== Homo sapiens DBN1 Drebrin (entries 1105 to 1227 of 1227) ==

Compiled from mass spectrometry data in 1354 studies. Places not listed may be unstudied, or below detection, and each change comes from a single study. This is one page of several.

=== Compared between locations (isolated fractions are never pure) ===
- hepatic stellate cells vs hepatocytes, in Homo sapiens: quantified only in Stellate cells (n=3)
- HepG2 cells vs PH5CH hepatocytes, in Homo sapiens: 6.1x lower (n=3)
- HT-29 cells vs iPSCs, in Homo sapiens: 8.1x lower (n=3)
- Huh-7 Lunet hepatoma cells vs HEK293 cells, in Homo sapiens: 2.1x higher (n=4)
- hiPS cells vs HEK293 cells, both carrying inducible KRAB-dCas9, in Homo sapiens: 6.5x higher (n=3)
- neurites vs somata, wild-type ZNF804A, in Homo sapiens iPSC-derived cortical neurons: 1.8x higher (n=5)
- 100,000 g pellet vs 10,000 g pellet, in extracellular vesicles from conditioned medium of human Jurkat cells: 2x lower (n=3)
- KURAMOCHI vs CAOV3 cells, in Homo sapiens: 1.7x higher (n=6)
- MCF-7 vs HEK293 cells, in Homo sapiens: 3x lower (n=3)
- MoVes vs small EVs, in extracellular vesicles from human MDA-MB-231 breast cancer cells: 2.3x higher (n=3)
- nucleus vs whole cell input, in human neural stem cells: 3x higher (n=4)
- nucleus vs cytosol, in human neural stem cells: 3x higher (n=4)
- hSYN1::dTomato+ neurons vs SOX2::EGFP+ progenitors at day 40, in Homo sapiens: 1.6x higher (n=3)
- hSYN1::dTomato+ neurons vs SOX2::EGFP+ progenitors at day 60, in Homo sapiens: 1.4x higher (n=3)
- hSYN1::dTomato+ neurons vs SOX2::EGFP+ progenitors at day 90, in Homo sapiens: 1.3x higher (n=3)
- stroma vs tumor epithelium, in Homo sapiens: 3.5x higher (n=15)
- PC3 vs 22RV1 cells, both vehicle controls in full medium, in Homo sapiens: 5.5x higher (n=2)
- RKO cells vs iPSCs, in Homo sapiens: 2.1x lower (n=3)
- SCC-25 cells vs HSC-6 cells, in Homo sapiens: 2x higher (n=3)
- spinal cord vs cerebral cortex, in formalin-fixed paraffin-embedded mid-gestation human fetal brain tissue (14-16 gestational weeks): 1.9x lower (n=6)
- small extracellular vesicles vs cell lysate, in human SW480 colorectal cancer cells: 2.3x higher (n=3)
- large extracellular vesicles vs cell lysate, in human SW480 colorectal cancer cells: 3.1x higher (n=3)
- small membrane-bound remnants vs cell lysate, in human SW480 colorectal cancer cells: 1.8x higher (n=3)
- small extracellular vesicles vs cell lysate, in human SW620 colorectal cancer cells: 1.9x higher (n=3)
- large extracellular vesicles vs cell lysate, in human SW620 colorectal cancer cells: 2.6x higher (n=3)
- fibroblast-like synoviocytes vs mesenchymal stromal cells, in Homo sapiens: 2.2x lower (n=5)
- extruded nanovesicles vs whole cell lysate, in Homo sapiens trophectoderm stem cells: 6.1x lower (n=5)
- white matter vs cortex in control brain, in laser-microdissected formalin-fixed post-mortem human brain tissue: 2.1x lower (n=3)

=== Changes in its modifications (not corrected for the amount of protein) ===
- S141 phosphorylation (Q16643): additional 10% serum (10 min) vs untreated, in human SU-DHL-4 cells: 3.5x higher (n=4)
- S141 phosphorylation (Q16643): SP600125 (10 µM, 48 h) vs DMSO, in human U2OS cells: 1.5x lower (n=3)
- S142 phosphorylation (Q16643): hypoxia and glucose deprivation vs normoxia and glucose-replete, in human 5637 bladder cancer cells: 1.5x lower (n=3)
- S142 phosphorylation (Q16643): CT45 siRNA vs control siRNA, carboplatin, in human 59M ovarian cancer cells: 1.9x lower (n=4)
- S142 phosphorylation (Q16643): CRP-XL (10 µg/ml, 5 min) vs resting, in washed blood platelets from healthy adult volunteers: 1.3x lower (n=5)
- S142 phosphorylation (Q16643): activation for 6 h vs unstimulated, in human Jurkat T cells: 1.7x lower (n=3)
- S142 phosphorylation (Q16643): PIM3 overexpression vs control, in human liver cancer cells: 1.8x higher (n=3)
- S142 phosphorylation (Q16643): 500 nM HSND80 (4 h) vs DMSO, in human MDA-MB-231 breast cancer cells: 2.4x lower (n=4)
- S142 phosphorylation (Q16643): 18 nM carfilzomib (24 h) vs DMSO, in human MM.1S multiple myeloma cells: 43x higher (n=3)
- S142 phosphorylation (Q16643): cisplatin for 24 h vs untreated, V5-CT45 cells, in human OVCAR5 ovarian cancer cells: 1.8x lower (n=4)
- S142 phosphorylation (Q16643): USP7 inhibitor (2 h) vs untreated, in human retinal pigment epithelial cells: 1.6x lower (n=3)
- S142 phosphorylation (Q16643): USP7 inhibitor (4 h) vs untreated, in human retinal pigment epithelial cells: 1.9x lower (n=2)
- S142 phosphorylation (Q16643): okadaic acid vs untreated, in human retinal pigment epithelial cells: 1.5x lower (n=3)
- S142 phosphorylation (Q16643): DYRK1A(WT)-SFB overexpression vs parental, in human RPE-1 retinal pigment epithelial cells: 1.3x higher (n=4)
- S142 phosphorylation (Q16643): kinase-dead DYRK1A(K188R)-SFB vs wild-type DYRK1A-SFB overexpression, in human RPE-1 retinal pigment epithelial cells: 1.7x lower (n=4)
- S272 phosphorylation (Q16643): vvDD-IL2 vaccinia virus infection vs mock, in human PANC-1 pancreatic carcinoma cells: 1.7x higher (n=4)
- S272 phosphorylation (Q16643): LB-100 (4 µM, 12 h) vs untreated, in human SW-480 colorectal adenocarcinoma cells: 2.9x higher (n=4)
- S272 phosphorylation (Q16643): trametinib (1 µM, 2 h) vs DMSO, in human WM239a melanoma cells stably expressing BRAF V600E: 6.4x higher (n=4)
- S274 phosphorylation (Q16643): hypoxia and glucose deprivation vs normoxia and glucose-replete, in human 5637 bladder cancer cells: 2.3x higher (n=3)
- S274 phosphorylation (Q16643): CT45 siRNA vs control siRNA, untreated, in human 59M ovarian cancer cells: 1.6x lower (n=4)
- S274 phosphorylation (Q16643): LB-100 (4 µM, 12 h) vs untreated, in human SW-480 colorectal adenocarcinoma cells: 1.9x higher (n=4)
- S312 phosphorylation (Q16643): 10% serum (10 min) vs untreated, in human HaCaT cells: 5.2x higher (n=4)
- S320 phosphorylation (Q16643): 10% serum (10 min) vs untreated, in human ML-1 cells: 19x higher (n=4)
- S337 phosphorylation (Q16643): PIM3 overexpression vs control, in human liver cancer cells: 1.7x higher (n=3)
- S337 phosphorylation (Q16643): kinase-dead DYRK1A(K188R)-SFB vs wild-type DYRK1A-SFB overexpression, in human RPE-1 retinal pigment epithelial cells: 1.5x lower (n=4)
- S337 phosphorylation (Q16643): 2 µM rosiglitazone vs solvent control, in differentiated human SGBS adipocytes at day 12: 2.8x lower (n=4)
- S337 phosphorylation (Q16643): LB-100 (4 µM, 12 h) vs untreated, in human SW-480 colorectal adenocarcinoma cells: 3.7x higher (n=4)
- S337 phosphorylation (Q16643): MRTX1257 (72 h) vs DMSO, in human SW837 colorectal cancer cells: 1.6x lower (n=4)
- S339 phosphorylation (Q16643): MRTX1257 (72 h) vs DMSO, in human NCI-H358 lung cancer cells: 1.9x lower (n=4)
- S339 phosphorylation (Q16643): monkeypox virus infection (24 h) vs mock, in human foreskin fibroblast HFF-1 cells: 1.7x higher (n=5)
- S339 phosphorylation (Q16643): activation for 18 h vs unstimulated, in human Jurkat T cells: 1.6x lower (n=3)
- S339 phosphorylation (Q16643): vvDD-IL2 vaccinia virus infection vs mock, in human PANC-1 pancreatic carcinoma cells: 1.3x higher (n=4)
- S339 phosphorylation (Q16643): okadaic acid vs untreated, in human retinal pigment epithelial cells: 1.4x higher (n=3)
- S339 phosphorylation (Q16643): LB-100 (4 µM, 12 h) vs untreated, in human SW-480 colorectal adenocarcinoma cells: 1.7x higher (n=4)
- S341 phosphorylation (Q16643): 10% serum (10 min) vs untreated, in human ML-1 cells: 1400x lower (n=4)
- S341 phosphorylation (Q16643): 2 µM rosiglitazone vs solvent control, in differentiated human SGBS adipocytes at day 12: 3.5x lower (n=4)
- S341 phosphorylation (Q16643): differentiated adipocytes (solvent) vs preadipocytes, in differentiated human SGBS adipocytes at day 12 vs human SGBS preadipocytes: 1.8x higher (n=4)
- S342 phosphorylation (Q16643): CT45 siRNA vs control siRNA, carboplatin, in human 59M ovarian cancer cells: 1.5x higher (n=4)
- S342 phosphorylation (Q16643): SARS-CoV-2 infection (24 h) vs mock, in human A549-ACE2 cells: 4.7x higher (n=3)
- S342 phosphorylation (Q16643): RICTOR shRNA vs scrambled shRNA, both after ionizing irradiation, in human ACHN kidney cancer cells with RICTOR shRNA vs human ACHN kidney cancer cells with scrambled shRNA: 4.2x higher (n=4)
- S342 phosphorylation (Q16643): Salmonella infection (30 min) vs uninfected, in human HCT116 cells: 2.7x higher (n=3)
- S342 phosphorylation (Q16643): Salmonella infection (2 h) vs uninfected, in human HCT116 cells: 2.9x higher (n=3)
- S342 phosphorylation (Q16643): cisplatin for 24 h vs untreated, V5-CT45 cells, in human OVCAR5 ovarian cancer cells: quantified only in CT45 cisplatin 24h (n=4)
- S342 phosphorylation (Q16643): USP7 inhibitor (2 h) vs untreated, in human retinal pigment epithelial cells: 1.3x higher (n=3)
- S342 phosphorylation (Q16643): USP7 inhibitor (4 h) vs untreated, in human retinal pigment epithelial cells: 1.6x higher (n=2)
- S342 phosphorylation (Q16643): okadaic acid vs untreated, in human retinal pigment epithelial cells: 2x higher (n=3)
- S342 phosphorylation (Q16643): DYRK1A(WT)-SFB overexpression vs parental, in human RPE-1 retinal pigment epithelial cells: 2.3x higher (n=4)
- S342 phosphorylation (Q16643): kinase-dead DYRK1A(K188R)-SFB vs wild-type DYRK1A-SFB overexpression, in human RPE-1 retinal pigment epithelial cells: 2.2x lower (n=4)
- S345 phosphorylation (Q16643): CT45 siRNA vs control siRNA, carboplatin, in human 59M ovarian cancer cells: 2.1x higher (n=4)
- S345 phosphorylation (Q16643): Salmonella infection (30 min) vs uninfected, in human HCT116 cells: 4.1x higher (n=3)
- S345 phosphorylation (Q16643): Salmonella infection (2 h) vs uninfected, in human HCT116 cells: 2.5x higher (n=3)
- S345 phosphorylation (Q16643): DYRK1A(WT)-SFB overexpression vs parental, in human RPE-1 retinal pigment epithelial cells: 1.9x higher (n=4)
- S345 phosphorylation (Q16643): kinase-dead DYRK1A(K188R)-SFB vs wild-type DYRK1A-SFB overexpression, in human RPE-1 retinal pigment epithelial cells: 2x lower (n=4)
- S381 phosphorylation (Q16643): CRP-XL (10 µg/ml, 5 min) vs resting, in washed blood platelets from healthy adult volunteers: 1.4x lower (n=5)
- S381 phosphorylation (Q16643): cisplatin for 24 h vs untreated, V5-CT45 cells, in human OVCAR5 ovarian cancer cells: quantified only in CT45 untreated (n=4)
- S381 phosphorylation (Q16643): DYRK1B-SFB overexpression (doxycycline, 36 h) vs DYRK1B control line, in human RPE1 epithelial cells: 1.8x higher (n=2)
- S381 phosphorylation (Q16643): DYRK1A(WT)-SFB overexpression vs parental, in human RPE-1 retinal pigment epithelial cells: 1.8x higher (n=4)
- S381 phosphorylation (Q16643): kinase-dead DYRK1A(K188R)-SFB vs wild-type DYRK1A-SFB overexpression, in human RPE-1 retinal pigment epithelial cells: 2x lower (n=4)
- S381 phosphorylation (Q16643): 8 days vs 0 min of differentiation, in human pluripotent stem cells differentiating into cerebral organoids: 1.4x higher (n=4)
- S5 phosphorylation (Q16643): Salmonella infection (2 h) vs uninfected, in human HCT116 cells: 1.6x higher (n=3)
- S594 phosphorylation (Q16643): vvDD-IL2 vaccinia virus infection vs mock, in human PANC-1 pancreatic carcinoma cells: 2.1x higher (n=4)
- S599 phosphorylation (Q16643): vvDD-IL2 vaccinia virus infection vs mock, in human PANC-1 pancreatic carcinoma cells: 2x higher (n=4)
- S599 phosphorylation (Q16643): okadaic acid vs untreated, in human retinal pigment epithelial cells: 2.4x higher (n=3)
- S601 phosphorylation (Q16643): cisplatin for 24 h vs untreated, V5-CT45 cells, in human OVCAR5 ovarian cancer cells: 1.7x lower (n=4)
- S601 phosphorylation (Q16643): vvDD-IL2 vaccinia virus infection vs mock, in human PANC-1 pancreatic carcinoma cells: 1.7x higher (n=4)
- S601 phosphorylation (Q16643): GLP-1 (100 nM) vs buffer with 10 mM glucose, in human pancreatic islets from an organ donor: 2.7x lower (n=4)
- S601 phosphorylation (Q16643): DYRK1B-SFB overexpression (doxycycline, 36 h) vs DYRK1B control line, in human RPE1 epithelial cells: 2.1x higher (n=2)
- S609 phosphorylation (Q16643): vvDD-IL2 vaccinia virus infection vs mock, in human PANC-1 pancreatic carcinoma cells: 1.6x higher (n=4)
- S7 phosphorylation (Q16643): hypoxia and glucose deprivation vs normoxia and glucose-replete, in human 5637 bladder cancer cells: 7.1x higher (n=3)
- S7 phosphorylation (Q16643): Salmonella infection (30 min) vs uninfected, in human HCT116 cells: 1.6x higher (n=3)
- T267 phosphorylation (Q16643): activation for 15 min vs unstimulated, in human Jurkat T cells: 2x higher (n=3)
- T267 phosphorylation (Q16643): activation for 18 h vs unstimulated, in human Jurkat T cells: 2.1x higher (n=3)
- T331 phosphorylation (Q16643): HBSS starvation (1 h) vs fed DMEM, in human A549 cells: 1.9x lower (n=6)
- T331 phosphorylation (Q16643): CRP-XL (10 µg/ml, 5 min) vs resting, in washed blood platelets from healthy adult volunteers: 2.1x lower (n=5)
- T331 phosphorylation (Q16643): monkeypox virus infection (12 h) vs mock, in human foreskin fibroblast HFF-1 cells: 1.7x lower (n=5)
- T331 phosphorylation (Q16643): DYRK1A(WT)-SFB overexpression vs parental, in human RPE-1 retinal pigment epithelial cells: 4.4x higher (n=4)
- T331 phosphorylation (Q16643): kinase-dead DYRK1A(K188R)-SFB vs wild-type DYRK1A-SFB overexpression, in human RPE-1 retinal pigment epithelial cells: 6.5x lower (n=4)
- T331 phosphorylation (Q16643): 2 µM rosiglitazone vs solvent control, in differentiated human SGBS adipocytes at day 12: 8.2x lower (n=4)
- T335 phosphorylation (Q16643): Salmonella infection (30 min) vs uninfected, in human HCT116 cells: 1.5x lower (n=3)
- T335 phosphorylation (Q16643): Salmonella infection (2 h) vs uninfected, in human HCT116 cells: 1.6x lower (n=3)
- T335 phosphorylation (Q16643): 10% serum (10 min) vs untreated, in human MIA PaCa-2 cells: 29x higher (n=4)
- T335 phosphorylation (Q16643): 2 µM rosiglitazone vs solvent control, in differentiated human SGBS adipocytes at day 12: quantified only in solvent (n=4)
- T335 phosphorylation (Q16643): differentiated adipocytes (solvent) vs preadipocytes, in differentiated human SGBS adipocytes at day 12 vs human SGBS preadipocytes: 1.8x higher (n=4)
- T343 phosphorylation (Q16643): DYRK1A(WT)-SFB overexpression vs parental, in human RPE-1 retinal pigment epithelial cells: 1.9x higher (n=4)
- T343 phosphorylation (Q16643): kinase-dead DYRK1A(K188R)-SFB vs wild-type DYRK1A-SFB overexpression, in human RPE-1 retinal pigment epithelial cells: 2.3x lower (n=4)
- T346 phosphorylation (Q16643): Salmonella infection (30 min) vs uninfected, in human HCT116 cells: 4.5x higher (n=3)
- T346 phosphorylation (Q16643): Salmonella infection (2 h) vs uninfected, in human HCT116 cells: 2.4x higher (n=3)
- T346 phosphorylation (Q16643): Salmonella infection for 2 h vs 30 min, in human HCT116 cells: 1.8x lower (n=3)
- T346 phosphorylation (Q16643): 10% serum (10 min) vs untreated, in human ML-1 cells: 1.7x higher (n=4)
- T346 phosphorylation (Q16643): cisplatin for 24 h vs untreated, V5-CT45 cells, in human OVCAR5 ovarian cancer cells: 2.2x higher (n=4)
- T346 phosphorylation (Q16643): vvDD-IL2 vaccinia virus infection vs mock, in human PANC-1 pancreatic carcinoma cells: 1.7x higher (n=4)
- T346 phosphorylation (Q16643): okadaic acid vs untreated, in human retinal pigment epithelial cells: 1.5x higher (n=3)
- T346 phosphorylation (Q16643): DYRK1A(WT)-SFB overexpression vs parental, in human RPE-1 retinal pigment epithelial cells: 2.3x higher (n=4)
- T346 phosphorylation (Q16643): kinase-dead DYRK1A(K188R)-SFB vs wild-type DYRK1A-SFB overexpression, in human RPE-1 retinal pigment epithelial cells: 2.5x lower (n=4)
- T346 phosphorylation (Q16643): LB-100 (4 µM, 12 h) vs untreated, in human SW-480 colorectal adenocarcinoma cells: 2.1x higher (n=4)